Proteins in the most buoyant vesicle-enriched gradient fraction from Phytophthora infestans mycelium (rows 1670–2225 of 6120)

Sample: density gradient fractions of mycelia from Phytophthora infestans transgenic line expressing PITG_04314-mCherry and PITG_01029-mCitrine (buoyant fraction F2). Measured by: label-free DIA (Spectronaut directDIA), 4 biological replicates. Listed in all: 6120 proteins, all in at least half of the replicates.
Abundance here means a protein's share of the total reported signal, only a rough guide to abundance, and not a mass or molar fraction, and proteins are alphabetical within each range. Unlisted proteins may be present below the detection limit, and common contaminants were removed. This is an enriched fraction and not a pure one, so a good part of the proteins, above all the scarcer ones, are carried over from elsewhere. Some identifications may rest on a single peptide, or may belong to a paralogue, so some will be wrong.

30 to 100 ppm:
- PITG_00048 conserved hypothetical protein
- PITG_00067 conserved hypothetical protein
- PITG_00110 cytochrome c1 heme lyase, putative
- PITG_00262 nuclear pore complex protein Nup93-like protein
- PITG_00293 conserved hypothetical protein
- PITG_00299 alpha-1,3-mannosyltransferase, putative
- PITG_00395 cathepsin B, cysteine protease family C01A, putative
- PITG_00416 calcium-dependent protein kinase, putative
- PITG_00546 myosin-like protein
- PITG_00588 cathepsin, cysteine protease family C01A, putative
- PITG_00597 conserved hypothetical protein
- PITG_00662 conserved hypothetical protein
- PITG_00694 Sulfate Permease (SulP) Family
- PITG_00864 conserved hypothetical protein
- PITG_00871 2OG-Fe(II) oxygenase superfamily protein
- PITG_00880 conserved hypothetical protein
- PITG_00899 prefoldin subunit 3, putative
- PITG_01034 Mitochondrial Carrier (MC) Family
- PITG_01101 aquaporin, putative
- PITG_01121 ras family GTPase, putative
- PITG_01138 beta-galactosidase, putative
- PITG_01195 aspartate aminotransferase, putative
- PITG_01245 chorismate mutase, putative
- PITG_01290 peptidyl-prolyl cis-trans isomerase C
- PITG_01313 conserved hypothetical protein
- PITG_01395 glycoside hydrolase, putative
- PITG_01407 D-isomer specific 2-hydroxyacid dehydrogenase, putative
- PITG_01436 conserved hypothetical protein
- PITG_01508 conserved hypothetical protein
- PITG_01557 conserved hypothetical protein
- PITG_01569 nardilysin, putative
- PITG_01614 carbon catabolite repressor protein, putative
- PITG_01663 conserved hypothetical protein
- PITG_01711 anthranilate synthase component I, putative
- PITG_01769 chorismate synthase
- PITG_01778 soluble pyridine nucleotide transhydrogenase, putative
- PITG_01851 homogentisate 1,2-dioxygenase
- PITG_01924 twinfilin-like protein
- PITG_01964 conserved hypothetical protein
- PITG_01991 conserved hypothetical protein
- PITG_01997 dynein 1 light intermediate chain, putative
- PITG_02008 cleavage induced hypothetical protein
- PITG_02146 conserved hypothetical protein
- PITG_02266 ER degradation-enhancing alpha-mannosidase-like protein
- PITG_02447 conserved hypothetical protein
- PITG_02482 ATP-dependent RNA helicase DHX8
- PITG_02581 HECT E3 ubiquitin ligase, putative
- PITG_02711 oligopeptidase A, putative
- PITG_02783 multiple inositol polyphosphate phosphatase 1, putative
- PITG_02797 ribosomal RNA large subunit methyltransferase N, putative
- PITG_02827 ras-like GTP-binding protein
- PITG_02858 L-allo-threonine aldolase
- PITG_02902 carbohydrate esterase, putative
- PITG_02909 carbohydrate-binding protein, putative
- PITG_02980 conserved hypothetical protein
- PITG_02992 tyrosyl-tRNA synthetase, putative
- PITG_03012 conserved hypothetical protein
- PITG_03038 Major Facilitator Superfamily (MFS)
- PITG_03113 conserved hypothetical protein
- PITG_03169 GPN-loop GTPase, putative
- PITG_03229 glutathione S-transferase, putative
- PITG_03245 conserved hypothetical protein
- PITG_03303 conserved hypothetical protein
- PITG_03347 ribonucleoside-diphosphate reductase small chain
- PITG_03371 acyltransferase, putative
- PITG_03407 conserved hypothetical protein
- PITG_03445 Holliday junction ATP-dependent DNA helicase ruvB
- PITG_03454 conserved hypothetical protein
- PITG_03468 endoplasmic oxidoreductin, putative
- PITG_03577 vacuolar protein sorting-associated protein VTA1
- PITG_03710 strumpellin, putative
- PITG_03750 endo-1,3(4)-beta-glucanase, putative
- PITG_03759 conserved hypothetical protein
- PITG_03790 conserved hypothetical protein
- PITG_03903 conserved hypothetical protein
- PITG_03924 alcohol dehydrogenase, putative
- PITG_03992 ribulose-phosphate 3-epimerase
- PITG_04131 glycoside hydrolase, putative
- PITG_04395 pre-mRNA-processing protein, putative
- PITG_04425 ubiquitin-conjugating enzyme E2, putative
- PITG_04435 Crinkler (CRN) family protein
- PITG_04564 conserved hypothetical protein
- PITG_04603 conserved hypothetical protein
- PITG_04627 myosin-like protein
- PITG_04638 conserved hypothetical protein
- PITG_04677 protein kinase
- PITG_04747 conserved hypothetical protein
- PITG_04838 cytosol aminopeptidase, putative
- PITG_05006 U1 small nuclear ribonucleoprotein A
- PITG_05151 Amino Acid/Auxin Permease (AAAP) Family
- PITG_05234 conserved hypothetical protein
- PITG_05289 conserved hypothetical protein
- PITG_05332 Voltage-gated Ion Channel (VIC) Superfamily
- PITG_05354 asparaginyl-tRNA synthetase
- PITG_05622 conserved hypothetical protein
- PITG_05637 S-adenosylmethionine mitochondrial carrier protein, putative
- PITG_05664 choline/Carnitine O-acyltransferase, putative
- PITG_05686 conserved hypothetical protein
- PITG_05691 conserved hypothetical protein
- PITG_05759 conserved hypothetical protein
- PITG_05822 conserved hypothetical protein
- PITG_05856 conserved hypothetical protein
- PITG_05990 myb-like DNA-binding protein, putative
- PITG_06075 conserved hypothetical protein
- PITG_06170 conserved hypothetical protein
- PITG_06285 conserved hypothetical protein
- PITG_06369 myosin-like protein
- PITG_06440 eukaryotic translation initiation factor 2A, putative
- PITG_06449 pyruvate carboxylase, putative
- PITG_06514 calmodulin
- PITG_06538 ATP-binding Cassette (ABC) Superfamily
- PITG_06599 conserved hypothetical protein
- PITG_06732 acyl-CoA dehydrogenase, putative
- PITG_06759 conserved hypothetical protein
- PITG_06766 conserved hypothetical protein
- PITG_06790 Ufm1-conjugating enzyme 1
- PITG_06821 eukaryotic initiation factor 4E, putative
- PITG_06828 trehalose-phosphatase, putative
- PITG_06869 conserved hypothetical protein
- PITG_06903 conserved hypothetical protein
- PITG_06910 Mitochondrial Carrier (MC) Family
- PITG_06986 5'-3' exoribonuclease, putative
- PITG_06992 glucosidase 2 subunit beta, putative
- PITG_07027 isocitrate lyase
- PITG_07038 serine/threonine-protein phosphatase ppe1
- PITG_07051 Poly(A)-specific ribonuclease PARN-like protein
- PITG_07080 conserved hypothetical protein
- PITG_07247 conserved hypothetical protein
- PITG_07284 SEC14 cytosolic factor, putative
- PITG_07411 conserved hypothetical protein
- PITG_07423 conserved hypothetical protein
- PITG_07424 cytochrome P450, putative
- PITG_07573 conserved hypothetical protein
- PITG_07778 conserved hypothetical protein
- PITG_07880 betaine aldehyde dehydrogenase
- PITG_07891 conserved hypothetical protein
- PITG_07916 protein kinase, putative
- PITG_07975 methylcrotonoyl-CoA carboxylase beta chain, mitochondrial precursor
- PITG_08011 pre-mRNA-splicing factor RSE1
- PITG_08016 vesicle-trafficking protein SEC22b, putative
- PITG_08023 HECT E3 ubiquitin ligase, putative
- PITG_08059 conserved hypothetical protein
- PITG_08061 hydroxyacyl-coenzyme A dehydrogenase, mitochondrial precursor
- PITG_08131 oxidoreductase htatip2-like protein
- PITG_08138 conserved hypothetical protein
- PITG_08206 signal peptidase complex subunit 3, putative
- PITG_08305 conserved hypothetical protein
- PITG_08342 conserved hypothetical protein
- PITG_08383 DNA-directed RNA polymerase III largest subunit
- PITG_08394 conserved hypothetical protein
- PITG_08681 elongation factor G, mitochondrial precursor
- PITG_08715 conserved hypothetical protein
- PITG_08740 conserved hypothetical protein
- PITG_08808 calcyphosin-like protein
- PITG_09242 conserved hypothetical protein
- PITG_09290 conserved hypothetical protein
- PITG_09315 conserved hypothetical protein
- PITG_09349 translation elongation factor 1-alpha, putative
- PITG_09370 conserved hypothetical protein
- PITG_09389 trehalose-phosphatase, putative
- PITG_09448 conserved hypothetical protein
- PITG_09453 conserved hypothetical protein
- PITG_09484 deoxyhypusine hydroxylase, putative
- PITG_09506 30S ribosomal protein S5, putative
- PITG_09525 ribosomal protein L23, putative
- PITG_09548 syntaxin-like protein
- PITG_09549 hypothetical protein
- PITG_09610 U6 snRNA-associated Sm-like protein
- PITG_09707 mitochondrial import inner membrane translocase subunit Tim17, putative
- PITG_09721 conserved hypothetical protein
- PITG_09782 palmitoyltransferase, putative
- PITG_09786 conserved hypothetical protein
- PITG_09951 dicer-like, putative
- PITG_09985 pro-apoptotic serine protease nma111-like protein
- PITG_10016 conserved hypothetical protein
- PITG_10053 conserved hypothetical protein
- PITG_10119 ubiquitin-specific protease, putative
- PITG_10152 calcium-binding atopy-related autoantigen-like protein
- PITG_10442 conserved hypothetical protein
- PITG_10445 DNA-directed RNA polymerase I, II, and III subunit RPABC1, putative
- PITG_10649 conserved hypothetical protein
- PITG_10832 protein recA
- PITG_10866 spermidine synthase, putative
- PITG_10899 protein kinase, putative
- PITG_10939 conserved hypothetical protein
- PITG_10998 Glycogen Synthase Kinase 3 beta
- PITG_11019 conserved hypothetical protein
- PITG_11037 conserved hypothetical protein
- PITG_11127 coatomer subunit delta, putative
- PITG_11451 conserved hypothetical protein
- PITG_11656 long-chain-fatty-acid-CoA ligase, putative
- PITG_11705 conserved hypothetical protein
- PITG_11734 50S ribosomal protein L3-2
- PITG_11882 conserved hypothetical protein
- PITG_11889 putative GPI-anchored serine-threonine rich hypothetical protein
- PITG_11926 glu/Leu/Phe/Val dehydrogenase family, putative
- PITG_12155 flagellar peptidyl-prolyl cis-trans isomerase
- PITG_12174 conserved hypothetical protein
- PITG_12259 lysosomal Pro-X carboxypeptidase, putative
- PITG_12266 inositol-3,4-bisphosphate 4-phosphatase, putative
- PITG_12342 sulfite oxidase, putative
- PITG_12348 conserved hypothetical protein
- PITG_12468 Amino Acid/Auxin Permease (AAAP) Family
- PITG_12524 elongation factor 3, putative
- PITG_12533 hypothetical protein
- PITG_12574 Rab2 family GTPase, putative
- PITG_12575 autophagocytosis associated protein, putative
- PITG_12753 importin subunit alpha, putative
- PITG_12881 dolichyl-diphosphooligosaccharide-protein glycosyltransferase subunit, putative
- PITG_12904 conserved hypothetical protein
- PITG_13015 conserved hypothetical protein
- PITG_13042 conserved hypothetical protein
- PITG_13252 conserved hypothetical protein
- PITG_13270 palmitoyltransferase, putative
- PITG_13284 conserved hypothetical protein
- PITG_13332 conserved hypothetical protein
- PITG_13392 conserved hypothetical protein
- PITG_13686 Sulfate Permease (SulP) Family
- PITG_13716 conserved hypothetical protein
- PITG_13758 conserved hypothetical protein
- PITG_13991 nicotinate phosphoribosyltransferase, putative
- PITG_14156 protein kinase, putative
- PITG_14231 importin subunit alpha, putative
- PITG_14260 FACT complex subunit SSRP1, putative
- PITG_14284 conserved hypothetical protein
- PITG_14357 dimeric dihydrodiol dehydrogenase, putative
- PITG_14441 cytoskeleton-associated protein, putative
- PITG_14557 conserved hypothetical protein
- PITG_14584 microtubule -associated protein EB1
- PITG_14613 conserved hypothetical protein
- PITG_14634 1-(5-phosphoribosyl)-5-
- PITG_14712 cell division protease ftsH
- PITG_14874 6 snRNA-associated Sm-like protein, putative
- PITG_14966 CDP-diacylglycerol-glycerol-3-phosphate 3-phosphatidyltransferase, putative
- PITG_15052 conserved hypothetical protein
- PITG_15173 conserved hypothetical protein
- PITG_15212 conserved hypothetical protein
- PITG_15250 conserved hypothetical protein
- PITG_15381 conserved hypothetical protein
- PITG_15409 conserved hypothetical protein
- PITG_15531 glutathione S-transferase, putative
- PITG_15615 short/branched chain specific acyl-CoA dehydrogenase, putative
- PITG_15694 dihydroorotase
- PITG_15705 dihydrolipoamide succinyltransferase, putative
- PITG_15739 protein MYG1
- PITG_15900 ATP-binding Cassette (ABC) Superfamily
- PITG_16061 sodium/potassium-transporting ATPase subunit alpha, putative
- PITG_16076 glyoxylate/hydroxypyruvate reductase A, putative
- PITG_16102 homocysteine S-methyltransferase, putative
- PITG_16113 conserved hypothetical protein
- PITG_16183 adhesin-like protein
- PITG_16359 UTP-glucose-1-phosphate uridylyltransferase
- PITG_16376 conserved hypothetical protein
- PITG_16618 Crinkler (CRN) family protein
- PITG_16659 DNA-directed RNA polymerase I and III subunit RPAC1, putative
- PITG_16799 inositol-3,4-bisphosphate 4-phosphatase, putative
- PITG_16856 hypoxanthine-guanine phosphoribosyltransferase, putative
- PITG_16865 aldose 1-epimerase, putative
- PITG_17135 arginine n-methyltransferase, putative
- PITG_17360 12-oxophytodienoate reductase, putative
- PITG_17455 vacuolar protein sorting-associating protein, putative
- PITG_17480 sodium-coupled neutral amino acid transporter, putative
- PITG_17495 protein kinase, putative
- PITG_17596 conserved hypothetical protein
- PITG_17700 conserved hypothetical protein
- PITG_17730 conserved hypothetical protein
- PITG_17828 putative GPI-anchored serine-threonine rich hypothetical protein
- PITG_17992 P-3 complex subunit mu, putative
- PITG_18004 conserved hypothetical protein
- PITG_18011 conserved hypothetical protein
- PITG_18014 conserved hypothetical protein
- PITG_18095 transmembrane protein, putative
- PITG_18106 vacuolar protein sorting-associated protein, putative
- PITG_18641 conserved hypothetical protein
- PITG_18728 conserved hypothetical protein
- PITG_18755 SDA1 family protein
- PITG_19441 ATP-binding Cassette (ABC) Superfamily
- PITG_19750 conserved hypothetical protein
- PITG_19851 myb-like DNA-binding protein, putative
- PITG_19875 phosphoinositide 3-kinase regulatory subunit
- PITG_19886 sphingosine kinase, putative
- PITG_19964 conserved hypothetical protein
- PITG_19993 GMP synthase
- PITG_20103 mitogen-activated protein kinase, putative
- PITG_20121 conserved hypothetical protein
- PITG_20239 ATP-binding Cassette (ABC) Superfamily
- PITG_20378 conserved hypothetical protein
- PITG_20799 conserved hypothetical protein
- PITG_21022 P-type ATPase (P-ATPase) Superfamily
- PITG_21297 short chain dehydrogenase, putative
- PITG_21568 histone H1, putative
- PITG_22743 dihydrolipoyllysine-residue succinyltransferase component of 2-oxoglutarate dehydrogenase complex, putative
- PITG_22839 nuclear mitotic apparatus protein, putative

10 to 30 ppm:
- PITG_00069 conserved hypothetical protein
- PITG_00142 ribosome biogenesis protein NEP1, putative
- PITG_00144 conserved hypothetical protein
- PITG_00152 kinesin-like protein
- PITG_00163 threonine dehydratase, mitochondrial precursor
- PITG_00165 conserved hypothetical protein
- PITG_00284 phospholipase D, Pi-PXTM-PLD
- PITG_00289 glutamate carboxypeptidase, putative
- PITG_00333 dihydroflavonol-4-reductase, putative
- PITG_00396 aspartyl protease family A01B, putative
- PITG_00448 tRNA (cytosine-5-)-methyltransferase NSUN2, putative
- PITG_00523 conserved hypothetical protein
- PITG_00553 2-oxoglutarate dehydrogenase E1 component, putative
- PITG_00629 conserved hypothetical protein
- PITG_00665 conserved hypothetical protein
- PITG_00680 conserved hypothetical protein
- PITG_00703 2,4-dienoyl-CoA reductase
- PITG_00719 acetyl-coenzyme A synthetase
- PITG_00748 conserved hypothetical protein
- PITG_00884 conserved hypothetical protein
- PITG_00980 nuclear cap-binding protein subunit, putative
- PITG_01030 SWI4 1, Peter Pan-like protein suppressor
- PITG_01031 conserved hypothetical protein
- PITG_01283 glycoside hydrolase, putative
- PITG_01318 peptidyl-prolyl cis-trans isomerase, putative
- PITG_01480 CBL-interacting serine/threonine-protein kinase, putative
- PITG_01511 conserved hypothetical protein
- PITG_01528 cell division cycle 5-related protein, putative
- PITG_01543 NADPH-dependent diflavin oxidoreductase, putative
- PITG_01588 conserved hypothetical protein
- PITG_01679 conserved hypothetical protein
- PITG_01691 phosphatidylinositol-3,4,5-trisphosphate 3-phosphatase, putative
- PITG_01788 ubiquitin activating enzyme, E1 family, putative
- PITG_01858 Der1-like family, putative
- PITG_01953 serine/threonine-protein phosphatase, putative
- PITG_02109 conserved hypothetical protein
- PITG_02192 glutathione peroxidase 2
- PITG_02230 conserved hypothetical protein
- PITG_02348 conserved hypothetical protein
- PITG_02545 pectinesterase, putative
- PITG_02560 tRNA (cytosine-5-)-methyltransferase NSUN2-like protein
- PITG_02634 conserved hypothetical protein
- PITG_02698 conserved hypothetical protein
- PITG_02724 Cullin family protein, putative
- PITG_02729 chromodomain protein, putative
- PITG_02808 U3 small nucleolar RNA-associated protein, putative
- PITG_02867 ubiquitin conjugation factor E4, putative
- PITG_03044 autophagy-related protein, putative
- PITG_03094 conserved hypothetical protein
- PITG_03144 conserved hypothetical protein
- PITG_03146 conserved hypothetical protein
- PITG_03166 vesicle-associated membrane protein, putative
- PITG_03168 hypothetical protein
- PITG_03301 DEAD/DEAH box RNA helicase, putative
- PITG_03404 conserved hypothetical protein
- PITG_03410 acetolactate synthase small subunit, putative
- PITG_03462 cysteine protease family C26, putative
- PITG_03464 aldehyde dehydrogenase, putative
- PITG_03478 conserved hypothetical protein
- PITG_03530 alpha-aminoadipic semialdehyde synthase, putative
- PITG_03633 tRNA wybutosine-synthesizing protein, putative
- PITG_03646 vacuolar protein-sorting-associated protein, putative
- PITG_03768 50S ribosomal protein L4
- PITG_03791 splicing factor, arginine/serine-rich, putative
- PITG_03897 conserved hypothetical protein
- PITG_03966 NhaC Na:H antiporter (NhaC) family protein
- PITG_03999 eukaryotic initiation factor 4E, putative
- PITG_04261 ATP-binding Cassette (ABC) Superfamily
- PITG_04384 ribosome biogenesis regulatory protein
- PITG_04690 pyridine nucleotide-disulphide oxidoreductase, putative
- PITG_05174 conserved hypothetical protein
- PITG_05203 ATP-binding Cassette (ABC) superfamily
- PITG_05263 guanine deaminase, putative
- PITG_05302 replication factor C subunit 5
- PITG_05450 conserved hypothetical protein
- PITG_05500 conserved hypothetical protein
- PITG_05609 conserved hypothetical protein
- PITG_05610 conserved hypothetical protein
- PITG_05839 conserved hypothetical protein
- PITG_05987 ATP-binding Cassette (ABC) superfamily
- PITG_06242 conserved hypothetical protein
- PITG_06255 conserved hypothetical protein
- PITG_06260 dihydroxyacetone kinase, putative
- PITG_06359 conserved hypothetical protein
- PITG_06380 conserved hypothetical protein
- PITG_06383 conserved hypothetical protein
- PITG_06556 transmembrane protein, putative
- PITG_06611 vacuolar amino acid transporter, putative
- PITG_06698 ATP-binding Cassette (ABC) Superfamily
- PITG_06767 Gpr7 transmembrane protein
- PITG_06819 transcription elongation factor, putative
- PITG_06907 regulator of chromosome condensation (RCC1)-like protein
- PITG_07011 conserved hypothetical protein
- PITG_07029 palmitoyl-protein thioesterase 1, putative
- PITG_07191 protein kinase, putative
- PITG_07192 conserved hypothetical protein
- PITG_07210 protein kinase
- PITG_07276 exopolysaccharide phosphotransferase, putative
- PITG_07283 threonine dehydratase catabolic, putative
- PITG_07292 hcp beta-lactamase-like protein
- PITG_07349 gamma-glutamyl hydrolase, putative
- PITG_07354 acylamino-acid-releasing enzyme
- PITG_07384 isoamyl acetate-hydrolyzing esterase 1
- PITG_07546 replication protein A 32 kDa subunit, putative
- PITG_07562 folate-Biopterin Transporter (FBT) family
- PITG_07638 phospholipase A2, putative
- PITG_07656 ubiquitin-specific protease, putative
- PITG_07701 ubiquinone/menaquinone biosynthesis methyltransferase ubiE
- PITG_07887 26S proteasome non-ATPase regulatory subunit 6
- PITG_07971 conserved hypothetical protein
- PITG_08026 DEAD/DEAH box RNA helicase, putative
- PITG_08082 cytochrome b5
- PITG_08188 conserved hypothetical protein
- PITG_08195 conserved hypothetical protein
- PITG_08393 conserved hypothetical protein
- PITG_08420 metalloprotease family M76, putative
- PITG_08461 conserved hypothetical protein
- PITG_08463 coatomer subunit epsilon, putative
- PITG_08536 conserved hypothetical protein
- PITG_08570 serine protease family S28, putative
- PITG_08580 conserved hypothetical protein
- PITG_08601 conserved hypothetical protein
- PITG_08696 iron-sulfur cluster scaffold protein Nfu-like protein
- PITG_08708 conserved hypothetical protein
- PITG_08845 mannitol dehydrogenase, putative
- PITG_08874 conserved hypothetical protein
- PITG_09216 secreted RxLR effector peptide protein, putative
- PITG_09452 MMP37-like protein
- PITG_09567 conserved hypothetical protein
- PITG_09600 conserved hypothetical protein
- PITG_09712 DNA-directed RNA polymerase I, II, and III subunit rpabc3, putative
- PITG_09835 COP9 signalosome complex subunit, putative
- PITG_09887 alternative oxidase, putative
- PITG_09943 pre-mRNA-splicing factor ATP-dependent RNA helicase PRP43
- PITG_10027 alpha-N-acetylglucosaminidase (NAGLU), putative
- PITG_10089 NAD-dependent epimerase/dehydratase, putative
- PITG_10117 ATP-binding Cassette (ABC) superfamily
- PITG_10140 Mitochondrial Carrier (MC) Family
- PITG_10148 conserved hypothetical protein
- PITG_10317 endothelin-converting enzyme, metalloprotease family M13, putative
- PITG_10524 gastricsin, aspartyl protease family A01A, putative
- PITG_10664 Intraflagellar Transport Protein 122
- PITG_10888 Resistance-Nodulation-Cell Division (RND) Superfamily
- PITG_10889 conserved hypothetical protein
- PITG_10921 conserved hypothetical protein
- PITG_10940 aldehyde dehydrogenase, mitochondrial precursor
- PITG_10968 CCR4-NOT transcription complex subunit, putative
- PITG_11011 conserved hypothetical protein
- PITG_11075 conserved hypothetical protein
- PITG_11087 conserved hypothetical protein
- PITG_11182 conserved hypothetical protein
- PITG_11226 conserved hypothetical protein
- PITG_11405 conserved hypothetical protein
- PITG_11524 serine protease family S10, putative
- PITG_11906 Proton-dependent Oligopeptide Transporter (POT) Family
- PITG_11997 conserved hypothetical protein
- PITG_12104 ATP-dependent DNA helicase 2 subunit, putative
- PITG_12120 NPL4-like protein
- PITG_12194 biotin-protein ligase, putative
- PITG_12466 Proton-dependent Oligopeptide Transporter (POT) Family
- PITG_12486 conserved hypothetical protein
- PITG_12683 conserved hypothetical protein
- PITG_12692 conserved hypothetical protein
- PITG_12697 30S ribosomal protein S9
- PITG_12834 conserved hypothetical protein
- PITG_12867 tRNA (guanine-N(1)-)-methyltransferase, putative
- PITG_12905 transmembrane protein, putative
- PITG_12913 conserved hypothetical protein
- PITG_12919 conserved hypothetical protein
- PITG_12958 conserved hypothetical protein
- PITG_12988 conserved hypothetical protein
- PITG_13016 pescadillo-like protein
- PITG_13043 conserved hypothetical protein
- PITG_13245 glycerophosphodiesterase, putative
- PITG_13460 conserved hypothetical protein
- PITG_13492 conserved hypothetical protein
- PITG_13588 conserved hypothetical protein
- PITG_13607 translation initiation factor eIF-2B subunit delta, putative
- PITG_13677 phosphatidylinositol-4-phosphate-5-kinase (PIPK-D7/GPCR-PIPK)
- PITG_13722 conserved hypothetical protein
- PITG_13806 conserved hypothetical protein
- PITG_13860 protein kinase, putative
- PITG_14025 conserved hypothetical protein
- PITG_14229 mannose-1-phosphate guanyltransferase beta, putative
- PITG_14270 GPI-anchored leucine-rich lipoprotein
- PITG_14282 conserved hypothetical protein
- PITG_14380 lon protease, putative
- PITG_14397 proliferating cell nuclear antigen
- PITG_14807 tubulin gamma chain
- PITG_14852 lipoic acid synthetase, mitochondrial precursor
- PITG_14919 transmembrane protein, putative
- PITG_14988 prefoldin subunit, putative
- PITG_15228 transmembrane protein, putative
- PITG_15248 catalase
- PITG_15462 GAF domain-containing protein
- PITG_15567 conserved hypothetical protein
- PITG_15639 hypothetical protein
- PITG_15642 conserved hypothetical protein
- PITG_15815 transmembrane protein, putative
- PITG_15929 paladin-like protein
- PITG_15959 conserved hypothetical protein
- PITG_16015 ribonuclease, putative
- PITG_16043 conserved hypothetical protein
- PITG_16073 alcohol dehydrogenase, putative
- PITG_16118 conserved hypothetical protein
- PITG_16446 ribosomal protein S6 kinase, putative
- PITG_16528 hsp70-like protein
- PITG_16598 Crinkler (CRN) family protein
- PITG_16688 conserved hypothetical protein
- PITG_16813 Rio kinase
- PITG_16814 conserved hypothetical protein
- PITG_16900 cleft lip and palate transmembrane family protein
- PITG_16918 conserved hypothetical protein
- PITG_17042 protein RER1A
- PITG_17136 Rab8 family GTPase, putative
- PITG_17156 conserved hypothetical protein
- PITG_17245 conserved hypothetical protein
- PITG_17289 deoxyuridine 5'-triphosphate nucleotidohydrolase
- PITG_17312 SUMO-activating enzyme (SAE), putative
- PITG_17316 secreted RxLR effector peptide protein, putative
- PITG_17335 charged multivesicular body protein 2a
- PITG_17401 conserved hypothetical protein
- PITG_17479 conserved hypothetical protein
- PITG_17589 histidine acid phosphatase, putative
- PITG_17699 pre-rRNA-processing protein ESF1, putative
- PITG_17710 charged multivesicular body protein 1b-2
- PITG_17995 conserved hypothetical protein
- PITG_18005 conserved hypothetical protein
- PITG_18107 Der1-like family, putative
- PITG_18129 cyclin-Y-like protein
- PITG_18167 conserved hypothetical protein
- PITG_18185 phospholipase D, Pi-sPLD-like-1
- PITG_18372 myotubularin-like protein
- PITG_18554 Crinkler (CRN) family protein
- PITG_18746 conserved hypothetical protein
- PITG_18951 carbohydrate-binding protein, putative
- PITG_19022 conserved hypothetical protein
- PITG_19038 conserved hypothetical protein
- PITG_19183 conserved hypothetical protein
- PITG_19199 arginine N-methyltransferase, putative
- PITG_19268 conserved hypothetical protein
- PITG_19514 conserved hypothetical protein
- PITG_19590 conserved hypothetical protein
- PITG_19592 Mitochondrial Protein Translocase (MPT) Family
- PITG_19668 conserved hypothetical protein
- PITG_19730 2-acylglycerol O-acyltransferase, putative
- PITG_19855 hypothetical protein
- PITG_20251 Sulfate Permease (SulP) Family
- PITG_20313 Cation Diffusion Facilitator (CDF) Family
- PITG_20350 D-amino acid dehydrogenase small subunit, putative
- PITG_20527 DNA polymerase delta catalytic subunit
- PITG_20560 ubiquitin carboxyl-terminal hydrolase, putative
- PITG_20686 hypothetical protein
- PITG_20743 nuclear transport factor, putative
- PITG_20790 DEAD/DEAH box RNA helicase, putative
- PITG_20792 soluble calcium-activated nucleotidase, putative
- PITG_20907 cobalamin synthesis protein, putative
- PITG_21219 conserved hypothetical protein
- PITG_21626 ATP-binding cassette protein, putative
- PITG_21720 conserved hypothetical protein
- PITG_22562 croquemort-like mating protein, putative
- PITG_22946 acyl-protein thioesterase, putative
- PITG_23205 4-nitrophenylphosphatase, putative